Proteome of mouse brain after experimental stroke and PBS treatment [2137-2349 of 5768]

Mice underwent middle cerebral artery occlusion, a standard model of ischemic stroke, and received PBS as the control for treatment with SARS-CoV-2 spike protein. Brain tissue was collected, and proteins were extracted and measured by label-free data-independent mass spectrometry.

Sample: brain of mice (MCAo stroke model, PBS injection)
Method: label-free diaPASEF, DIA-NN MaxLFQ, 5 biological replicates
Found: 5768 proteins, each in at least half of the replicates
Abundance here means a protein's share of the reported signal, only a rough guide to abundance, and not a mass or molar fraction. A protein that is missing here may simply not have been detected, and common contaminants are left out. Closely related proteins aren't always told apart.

2137. Proteasome activator complex subunit 2 (Psme2) [P97372]  79 ppm
2138. Protein S100-A6 (S100a6) [P14069]  78 ppm
2139. Dipeptidyl peptidase 9 (Dpp9) [Q8BVG4]  78 ppm
2140. Malonyl-CoA-acyl carrier protein transacylase, mitochondrial (Mcat) [Q8R3F5]  78 ppm
2141. Actin-related protein 2/3 complex subunit 5-like protein (Arpc5l) [Q9D898]  78 ppm
2142. Protein PRRC2C (Prrc2c) [Q3TLH4]  78 ppm
2143. 4-trimethylaminobutyraldehyde dehydrogenase (Aldh9a1) [Q9JLJ2]  78 ppm
2144. 55 kDa erythrocyte membrane protein (Mpp1) [P70290]  78 ppm
2145. Long-chain-fatty-acid--CoA ligase 1 (Acsl1) [P41216]  78 ppm
2146. Citramalyl-CoA lyase, mitochondrial (Clybl) [Q8R4N0]  78 ppm
2147. Glutamine--tRNA ligase (Qars1) [Q8BML9]  78 ppm
2148. Cortactin-binding protein 2 (Cttnbp2) [B9EJA2]  78 ppm
2149. Proton-coupled zinc antiporter SLC30A9, mitochondrial (Slc30a9) [Q5IRJ6]  78 ppm
2150. La-related protein 4B (Larp4b) [Q6A0A2]  78 ppm
2151. Plexin-B1 (Plxnb1) [Q8CJH3]  78 ppm
2152. Histone-lysine N-methyltransferase, H3 lysine-36 specific (Nsd1) [O88491]  78 ppm
2153. Importin-4 (Ipo4) [Q8VI75]  78 ppm
2154. Phosphoinositide 3-kinase regulatory subunit 4 (Pik3r4) [Q8VD65]  78 ppm
2155. Small nuclear ribonucleoprotein Sm D2 (Snrpd2) [P62317]  78 ppm
2156. NAD-dependent protein deacylase sirtuin-5, mitochondrial (Sirt5) [Q8K2C6]  78 ppm
2157. Polyribonucleotide nucleotidyltransferase 1, mitochondrial (Pnpt1) [Q8K1R3]  78 ppm
2158. Multiple inositol polyphosphate phosphatase 1 (Minpp1) [Q9Z2L6]  78 ppm
2159. 1-phosphatidylinositol 4,5-bisphosphate phosphodiesterase gamma-1 (Plcg1) [Q62077]  78 ppm
2160. Ubiquitin-like protein NEDD8 (Nedd8) [P29595]  78 ppm
2161. Oxygen-dependent coproporphyrinogen-III oxidase, mitochondrial (Cpox) [P36552]  78 ppm
2162. Cystatin-C (Cst3) [P21460]  78 ppm
2163. Syndetin (Vps50) [Q8CI71]  78 ppm
2164. Traf2 and NCK-interacting protein kinase (Tnik) [P83510]  77 ppm
2165. Tyrosine-protein phosphatase non-receptor type 23 (Ptpn23) [Q6PB44]  77 ppm
2166. Dual specificity tyrosine-phosphorylation-regulated kinase 1A (Dyrk1a) [Q61214]  77 ppm
2167. SCY1-like protein 2 (Scyl2) [Q8CFE4]  77 ppm
2168. Serine protease HTRA1 (Htra1) [Q9R118]  77 ppm
2169. FAD synthase (Flad1) [Q8R123]  77 ppm
2170. Metabotropic glutamate receptor 7 (Grm7) [Q68ED2]  77 ppm
2171. SUMO-activating enzyme subunit 2 (Uba2) [Q9Z1F9]  77 ppm
2172. Calcineurin B homologous protein 1 (Chp1) [P61022]  77 ppm
2173. UV excision repair protein RAD23 homolog A (Rad23a/Rad23b) [P54726]  77 ppm
2174. Retinal rod rhodopsin-sensitive cGMP 3',5'-cyclic phosphodiesterase subunit delta (Pde6d) [O55057]  77 ppm
2175. Trafficking protein particle complex subunit 9 (Trappc9) [Q3U0M1]  77 ppm
2176. Laminin subunit gamma-1 (Lamc1) [P02468]  77 ppm
2177. Transcription elongation factor SPT6 (Supt6h) [Q62383]  77 ppm
2178. Extended synaptotagmin-1 (Esyt1) [Q3U7R1]  77 ppm
2179. Spermatid perinuclear RNA-binding protein (Strbp) [Q91WM1]  77 ppm
2180. Kinesin-like protein KIF3B (Kif3b) [Q61771]  77 ppm
2181. Protein-arginine deiminase type-2 (Padi2) [Q08642]  77 ppm
2182. Isobutyryl-CoA dehydrogenase, mitochondrial (Acad8) [Q9D7B6]  77 ppm
2183. Serine/threonine-protein kinase DCLK2 (Dclk2) [Q6PGN3]  77 ppm
2184. BTB/POZ domain-containing protein 8 (Btbd8) [D3YUB6]  77 ppm
2185. Tyrosine--tRNA ligase, mitochondrial (Yars2) [Q8BYL4]  77 ppm
2186. Solute carrier organic anion transporter family member 1C1 (Slco1c1) [Q9ERB5]  77 ppm
2187. Rho GTPase-activating protein 5 (Arhgap5) [P97393]  76 ppm
2188. Protein transport protein Sec31A (Sec31a) [Q3UPL0]  76 ppm
2189. Cyclin-dependent kinase 14 (Cdk14) [O35495]  76 ppm
2190. Ras suppressor protein 1 (Rsu1) [Q01730]  76 ppm
2191. Putative lipid scramblase CLPTM1 (Clptm1) [Q8VBZ3]  76 ppm
2192. NADH dehydrogenase [ubiquinone] 1 alpha subcomplex assembly factor 2 (Ndufaf2) [Q59J78]  76 ppm
2193. Inositol polyphosphate 1-phosphatase (Inpp1) [P49442]  76 ppm
2194. L-2-hydroxyglutarate dehydrogenase, mitochondrial (L2hgdh) [Q91YP0]  76 ppm
2195. Serine protease inhibitor A3K (Serpina3k) [P07759]  76 ppm
2196. Lysocardiolipin acyltransferase 1 (Lclat1) [Q3UN02]  76 ppm
2197. Mitochondrial inner membrane m-AAA protease component paraplegin (Spg7) [Q3ULF4]  76 ppm
2198. Prostaglandin reductase 2 (Ptgr2) [Q8VDQ1]  76 ppm
2199. Queuosine 5'-phosphate N-glycosylase/hydrolase (QNG1) [G3X8U3]  76 ppm
2200. Signal transducing adapter molecule 1 (Stam) [P70297]  76 ppm
2201. Unconventional myosin-Ib (Myo1b) [P46735]  76 ppm
2202. Transcription elongation factor A protein-like 5 (Tceal5) [Q8CCT4]  76 ppm
2203. Vacuolar protein sorting-associated protein 26B (Vps26b) [Q8C0E2]  76 ppm
2204. Cystatin-B (Cstb) [Q62426]  76 ppm
2205. Vacuolar protein-sorting-associated protein 25 (Vps25) [Q9CQ80]  76 ppm
2206. Armadillo repeat-containing protein 1 (Armc1) [Q9D7A8]  76 ppm
2207. Regulator of chromosome condensation (Rcc1) [Q8VE37]  76 ppm
2208. Coatomer subunit beta (Copb1) [Q9JIF7]  76 ppm
2209. Epidermal growth factor receptor kinase substrate 8 (Eps8) [Q08509]  76 ppm
2210. Very-long-chain (3R)-3-hydroxyacyl-CoA dehydratase 3 (Hacd3) [Q8K2C9]  76 ppm
2211. Mitochondrial adenyl nucleotide antiporter SLC25A25 (Slc25a25) [A2ASZ8]  76 ppm
2212. GTP-binding protein 1 (Gtpbp1) [O08582]  76 ppm
2213. Talin-1 (Tln1) [P26039]  76 ppm
2214. Ras-related protein R-Ras (Rras) [P10833]  76 ppm
2215. Ethylmalonyl-CoA decarboxylase (Echdc1) [Q9D9V3]  76 ppm
2216. ADP-ribosylation factor 4 (Arf4) [P61750]  75 ppm
2217. Mammalian ependymin-related protein 1 (Epdr1) [Q99M71]  75 ppm
2218. Calcium/calmodulin-dependent protein kinase kinase 1 (Camkk1) [Q8VBY2]  75 ppm
2219. Ribosome maturation protein SBDS (Sbds) [P70122]  75 ppm
2220. Integrin beta-8 (Itgb8) [Q0VBD0]  75 ppm
2221. Voltage-gated monoatomic cation channel TMEM109 (Tmem109) [Q3UBX0]  75 ppm
2222. Serine/threonine-protein phosphatase 2A catalytic subunit alpha isoform (Ppp2ca) [P63330]  75 ppm
2223. Plexin-C1 (Plxnc1) [Q9QZC2]  75 ppm
2224. Golgi reassembly-stacking protein 2 (Gorasp2) [Q99JX3]  75 ppm
2225. Sarcosine dehydrogenase, mitochondrial (Sardh) [Q99LB7]  75 ppm
2226. Gap junction gamma-3 protein (Gjc3) [Q921C1]  75 ppm
2227. Afadin (Afdn) [Q9QZQ1]  75 ppm
2228. Coronin-7 (Coro7) [Q9D2V7]  75 ppm
2229. CXXC motif containing zinc binding protein (Czib) [Q8BHG2]  75 ppm
2230. Proteasome activator complex subunit 1 (Psme1) [P97371]  75 ppm
2231. Calpain-1 catalytic subunit (Capn1) [O35350]  75 ppm
2232. Serine/threonine-protein kinase LMTK3 (Lmtk3) [Q5XJV6]  75 ppm
2233. Filamin-B (Flnb) [Q80X90]  75 ppm
2234. Vesicular integral-membrane protein VIP36 (Lman2) [Q9DBH5]  75 ppm
2235. Inward rectifier potassium channel 4 (Kcnj4) [P52189]  75 ppm
2236. Double-stranded RNA-binding protein Staufen homolog 1 (Stau1) [Q9Z108]  75 ppm
2237. Integral membrane protein 2C (Itm2c) [Q91VK4]  75 ppm
2238. Phosphoethanolamine/phosphocholine phosphatase (Phospho1) [Q8R2H9]  75 ppm
2239. Zinc finger RNA-binding protein (Zfr) [O88532]  75 ppm
2240. Zinc transporter ZIP12 (Slc39a12) [Q5FWH7]  75 ppm
2241. Estradiol 17-beta-dehydrogenase 11 (Hsd17b11) [Q9EQ06]  75 ppm
2242. Eukaryotic initiation factor 4A-I (Eif4a1) [P60843]  75 ppm
2243. Ubiquitin carboxyl-terminal hydrolase 15 (Usp15) [Q8R5H1]  74 ppm
2244. Atlastin-2 (Atl2) [Q6PA06]  74 ppm
2245. Leukocyte elastase inhibitor A (Serpinb1a) [Q9D154]  74 ppm
2246. Transmembrane protein 178B (Tmem178b) [A0A5F8MQ13]  74 ppm
2247. T-box brain protein 1 (Tbr1) [Q64336]  74 ppm
2248. Sodium/hydrogen exchanger 1 (Slc9a1) [Q61165]  74 ppm
2249. NudC domain-containing protein 3 (Nudcd3) [Q8R1N4]  74 ppm
2250. ATP-dependent RNA helicase DHX30 (Dhx30) [Q99PU8]  74 ppm
2251. PNMA family member 8B (Pnma8b) [G3X9N3]  74 ppm
2252. Serine incorporator 1 (Serinc1) [Q9QZI8]  74 ppm
2253. Electroneutral sodium bicarbonate exchanger 1 (Slc4a8) [Q8JZR6]  74 ppm
2254. Medium-chain specific acyl-CoA dehydrogenase, mitochondrial (Acadm) [P45952]  74 ppm
2255. Neuroligin 4-like (Nlgn4l) [B0F2B4]  74 ppm
2256. [F-actin]-monooxygenase MICAL1 (Mical1) [Q8VDP3]  74 ppm
2257. Acyl-CoA:lysophosphatidylglycerol acyltransferase 1 (Lpgat1) [Q91YX5]  74 ppm
2258. Rap guanine nucleotide exchange factor 4 (Rapgef4) [Q9EQZ6]  74 ppm
2259. Tubulin gamma-2 chain (Tubg2) [Q8VCK3]  73 ppm
2260. Small nuclear ribonucleoprotein Sm D3 (Snrpd3) [P62320]  73 ppm
2261. Peptidyl-prolyl cis-trans isomerase F, mitochondrial (Ppif) [Q99KR7]  73 ppm
2262. Complex I intermediate-associated protein 30, mitochondrial (Ndufaf1) [Q9CWX2]  73 ppm
2263. VPS10 domain-containing receptor SorCS3 (Sorcs3) [Q8VI51]  73 ppm
2264. Ubiquitin-associated protein 2-like (Ubap2l) [Q80X50]  73 ppm
2265. Rap1 GTPase-activating protein 2 (Rap1gap2) [Q5SVL6]  73 ppm
2266. Tetratricopeptide repeat protein 9C (Ttc9c) [Q810A3]  73 ppm
2267. HECT and RLD domain containing E3 ubiquitin protein ligase family member 1 (Herc1) [E9PZP8]  73 ppm
2268. Glycerophosphocholine phosphodiesterase GPCPD1 (Gpcpd1) [Q8C0L9]  73 ppm
2269. Protein FAM171A2 (Fam171a2) [A2A699]  73 ppm
2270. Syntaxin-17 (Stx17) [Q9D0I4]  73 ppm
2271. Charged multivesicular body protein 4b (Chmp4b) [Q9D8B3]  73 ppm
2272. Cytosolic arginine sensor for mTORC1 subunit 2 (Castor2) [Q8CAB8]  73 ppm
2273. C-Jun-amino-terminal kinase-interacting protein 3 (Mapk8ip3) [Q9ESN9]  73 ppm
2274. Protein PALS1 (Pals1) [Q9JLB2]  73 ppm
2275. Serine/threonine-protein kinase SIK3 (Sik3) [Q6P4S6]  73 ppm
2276. Serine--tRNA ligase, mitochondrial (Sars2) [Q9JJL8]  73 ppm
2277. Galectin-1 (Lgals1) [P16045]  73 ppm
2278. Voltage-gated potassium channel KCNC1 (Kcnc1) [P15388]  73 ppm
2279. Serine hydroxymethyltransferase, mitochondrial (Shmt2) [Q9CZN7]  73 ppm
2280. DnaJ homolog subfamily B member 11 (Dnajb11) [Q99KV1]  72 ppm
2281. Enhancer of mRNA-decapping protein 4 (Edc4) [Q3UJB9]  72 ppm
2282. N-acylneuraminate cytidylyltransferase (Cmas) [Q99KK2]  72 ppm
2283. Sphingomyelin phosphodiesterase 2 (Smpd2) [O70572]  72 ppm
2284. Sphingomyelin phosphodiesterase (Smpd1) [Q04519]  72 ppm
2285. Protein tyrosine phosphatase type IVA 1 (Ptp4a1) [Q63739]  72 ppm
2286. Large ribosomal subunit protein mL46 (Mrpl46) [Q9EQI8]  72 ppm
2287. Nucleotidyltransferase MB21D2 (Mb21d2) [Q8C525]  72 ppm
2288. SEC23-interacting protein (Sec23ip) [Q6NZC7]  72 ppm
2289. Cytoskeleton-associated protein 5 (Ckap5) [A2AGT5]  72 ppm
2290. E3 SUMO-protein ligase RanBP2 (Ranbp2) [Q9ERU9]  72 ppm
2291. Protein arginine N-methyltransferase 1 (Prmt1) [Q9JIF0]  72 ppm
2292. Serine/arginine-rich splicing factor 10 (Srsf10) [Q9R0U0]  72 ppm
2293. Glucosidase 2 subunit beta (Prkcsh) [O08795]  72 ppm
2294. Dolichyl-diphosphooligosaccharide--protein glycosyltransferase subunit 2 (Rpn2) [Q9DBG6]  72 ppm
2295. Caveolin-1 (Cav1) [P49817]  72 ppm
2296. Cysteine sulfinic acid decarboxylase (Csad) [Q9DBE0]  72 ppm
2297. Eukaryotic translation initiation factor 4 gamma 2 (Eif4g2) [Q62448]  72 ppm
2298. Formin-like protein 2 (Fmnl2) [A2APV2]  72 ppm
2299. G protein-activated inward rectifier potassium channel 3 (Kcnj9) [P48543]  72 ppm
2300. Selenocysteine-specific elongation factor (Eefsec) [Q9JHW4]  72 ppm
2301. Kinase D-interacting substrate 220 (Kidins220) [E9Q9B7]  72 ppm
2302. Mitogen-activated protein kinase kinase kinase 6 (Map3k6) [Q9WTR2]  72 ppm
2303. Leucine-rich repeat transmembrane protein FLRT2 (Flrt2) [Q8BLU0]  71 ppm
2304. F-box only protein 6 (Fbxo6) [Q9QZN4]  71 ppm
2305. Costars family protein ABRACL (Abracl) [Q4KML4]  71 ppm
2306. Glycylpeptide N-tetradecanoyltransferase 2 (Nmt2) [O70311]  71 ppm
2307. Voltage-dependent N-type calcium channel subunit alpha-1B (Cacna1b) [O55017]  71 ppm
2308. sn-1-specific diacylglycerol lipase ABHD11 (Abhd11) [Q8K4F5]  71 ppm
2309. Ecotropic viral integration site 5 like (Evi5l) [H3BKQ3]  71 ppm
2310. Mitochondrial import inner membrane translocase subunit TIM14 (Dnajc19) [Q9CQV7]  71 ppm
2311. Carnitine O-acetyltransferase (Crat) [P47934]  71 ppm
2312. Kinase suppressor of Ras 1 (Ksr1) [Q61097]  71 ppm
2313. Glycine amidinotransferase, mitochondrial (Gatm) [Q9D964]  71 ppm
2314. AHNAK nucleoprotein (desmoyokin) (Ahnak) [E9Q616]  71 ppm
2315. Trophoblast glycoprotein (Tpbg) [Q9Z0L0]  71 ppm
2316. RIKEN cDNA 2310061I04 gene (2310061I04Rik) [B8JJ69]  71 ppm
2317. Phosphatidylserine synthase 2 (Ptdss2) [Q9Z1X2]  71 ppm
2318. 28 kDa heat- and acid-stable phosphoprotein (Pdap1) [Q3UHX2]  71 ppm
2319. Parathymosin (Ptms) [Q9D0J8]  71 ppm
2320. Protein MON2 homolog (Mon2) [Q80TL7]  71 ppm
2321. Adenylosuccinate synthetase isozyme 1 (Adss1) [P28650]  71 ppm
2322. Focal adhesion kinase 1 (Ptk2) [P34152]  71 ppm
2323. Aspartate--tRNA ligase, mitochondrial (Dars2) [Q8BIP0]  71 ppm
2324. Integrin beta-1 (Itgb1) [P09055]  70 ppm
2325. Phosphatidylinositol-3-phosphate phosphatase MTMR7 (Mtmr7) [Q9Z2C9]  70 ppm
2326. Trafficking protein particle complex subunit 6B (Trappc6b) [Q9D289]  70 ppm
2327. U4/U6 small nuclear ribonucleoprotein Prp3 (Prpf3) [Q922U1]  70 ppm
2328. TBC1 domain family member 17 (Tbc1d17) [Q8BYH7]  70 ppm
2329. Protein ZNF365 (Znf365) [Q8BG89]  70 ppm
2330. Heterogeneous nuclear ribonucleoprotein D-like (Hnrnpdl) [Q9Z130]  70 ppm
2331. Protein RER1 (Rer1) [Q9CQU3]  70 ppm
2332. Prickle-like protein 2 (Prickle2) [Q80Y24]  70 ppm
2333. Ras GTPase-activating protein 3 (Rasa3) [Q60790]  70 ppm
2334. Disco interacting protein 2 homolog C (Dip2c) [E9PWR4]  70 ppm
2335. Elongation factor G, mitochondrial (Gfm1) [Q8K0D5]  70 ppm
2336. RIKEN cDNA 2410002F23 gene (2410002F23Rik) [Q3TE80]  70 ppm
2337. Cullin-associated NEDD8-dissociated protein 2 (Cand2) [Q6ZQ73]  70 ppm
2338. NHL repeat-containing protein 2 (Nhlrc2) [Q8BZW8]  70 ppm
2339. Exocyst complex component 3 (Exoc3) [Q6KAR6]  70 ppm
2340. Mitochondrial import receptor subunit TOM40B (Tomm40l) [Q9CZR3]  70 ppm
2341. ADP-ribosylhydrolase ARH1 (Adprh) [P54923]  70 ppm
2342. Unconventional myosin-VI (Myo6) [Q64331]  70 ppm
2343. MAP/microtubule affinity-regulating kinase 3 (Mark3) [Q03141]  70 ppm
2344. A-type voltage-gated potassium channel KCND3 (Kcnd3) [Q9Z0V1]  70 ppm
2345. Zinc transporter ZIP10 (Slc39a10) [Q6P5F6]  70 ppm
2346. Inactive phospholipase C-like protein 1 (Plcl1) [Q3USB7]  70 ppm
2347. Eukaryotic translation initiation factor 3 subunit B (Eif3b) [Q8JZQ9]  70 ppm
2348. Tether containing UBX domain for GLUT4 (Aspscr1) [Q8VBT9]  70 ppm
2349. Cell cycle control protein 50A (Tmem30a) [Q8VEK0]  70 ppm